## cDNA, FLJ93335, highly similar to Homo sapiens PRP3 pre-mRNA processing factor 3 homolog (yeast) (PRPF3), mRNA (B2R791), Homo sapiens

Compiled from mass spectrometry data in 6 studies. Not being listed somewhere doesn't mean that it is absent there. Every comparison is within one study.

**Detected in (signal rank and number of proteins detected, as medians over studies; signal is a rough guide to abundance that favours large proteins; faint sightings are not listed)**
- T2 cells | #900 of 4700 (1 study)
- T24 cells | #1500 of 5700 (1 study)
- coronary artery smooth muscle cells | #1900 of 3700 (2 studies, 1500 to 2300)
- gingival fibroblasts (Homo sapiens with Human alphaherpesvirus 1) | #3000 of 5200 (1 study)
- craniopharyngioma | #3100 of 5300 (1 study)